Arabidopsis thaliana PER45, Peroxidase 45

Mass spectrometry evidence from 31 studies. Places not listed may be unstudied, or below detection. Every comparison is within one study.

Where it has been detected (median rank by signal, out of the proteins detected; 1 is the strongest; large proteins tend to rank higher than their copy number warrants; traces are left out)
- root; #320 of 4800 (7 studies, 65 to 660)
- seedling; #690 of 3800 (17 studies, middle half 480 to 1100)
- whole plant; #860 of 4600 (3 studies, 660 to 1600)
- seedling (Arabidopsis thaliana with Actinacidiphila cocklensis); #770 of 2400 (1 study)
- seedling (Arabidopsis thaliana with Actinacidiphila bryophytorum); #770 of 2400 (1 study)
- shoot; #1800 of 6100 (2 studies, 400 to 3300)

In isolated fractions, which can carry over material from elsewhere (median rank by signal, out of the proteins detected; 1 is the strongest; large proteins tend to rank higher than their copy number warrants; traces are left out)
- root, plasma membrane; #84 of 4800 (1 study)
- hypocotyl, membranes; #170 of 910 (1 study)

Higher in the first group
- G. diazotrophicus PAL5 volatiles (21 days) vs no volatiles [roots of Arabidopsis thaliana seedlings]: 2.7× (n=3)
- 10 mM KNO3 vs 1 mM KNO3, in Col-0 wild type [roots of 11-day-old Arabidopsis thaliana seedlings]: 1.8× (n=4)
- 10 mM KNO3 vs 1 mM KNO3, in nlp7 mutant [roots of 11-day-old Arabidopsis thaliana seedlings]: 1.5× (n=4)
- 10 mM KNO3 vs 1 mM KNO3, in anac mutant [roots of 11-day-old Arabidopsis thaliana seedlings]: 1.5× (n=3)
- cold acclimation vs non-acclimated [apoplastic cell wall-associated proteins extracted with CaCl2 from rosettes of Arabidopsis thaliana accession Col-0]: 2.6× (n=4)
- 72 h vs 48 h after imbibition [seeds of Arabidopsis thaliana Col-0]: 8.3× (n=3)
- proUBQ10::sfGFP-MfnG (OMY-producing) vs wild type [shoots of 14-day-old Arabidopsis thaliana seedlings grown on MS Gelzan plates]: 1.8× (n=3)

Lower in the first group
- 26 h vs 6 h after imbibition [seeds of Arabidopsis thaliana Col-0]: 3.6× (n=3)
- 72 h white light vs 0 h (etiolated) [whole seedlings of Arabidopsis thaliana Col-0 grown 3 days in the dark]: 1.7× (n=3)
- 96 h white light vs 0 h (etiolated) [whole seedlings of Arabidopsis thaliana Col-0 grown 3 days in the dark]: 2.1× (n=3)
- 150 mM NaCl for 2 days vs untreated, in Col-0 [seedlings of Arabidopsis thaliana Col-0]: 2× (n=3)
- rof1 rof2 double mutant vs wild type, both at 22 °C [rof1 rof2 double mutant Arabidopsis thaliana seedlings vs wild-type Arabidopsis thaliana seedlings]: 1.6× (n=3)
- snap33-1 mutant vs wild type [12-day-old Arabidopsis thaliana seedlings]: 2× (n=3)
- var1-1 mutant vs wild type, under cold stress at 12 °C [whole Arabidopsis thaliana plants]: 2.8× (n=3)
- ctu2 mutant vs wild type [shoots of 15-day-old Arabidopsis thaliana seedlings]: 1.5× (n=6)
- carbon starvation vs control with carbon [Arabidopsis thaliana Col-0 plants]: 1.9× (n=4)
- nitrogen starvation vs control with nitrogen [Arabidopsis thaliana Col-0 plants]: 1.9× (n=4)
- carbon starvation vs control with carbon, in atg5 knockout [Arabidopsis thaliana plants]: 2.8× (n=4)
- nitrogen starvation vs control with nitrogen, in atg5 knockout [Arabidopsis thaliana plants]: 2.8× (n=4); this study has 4 more such comparisons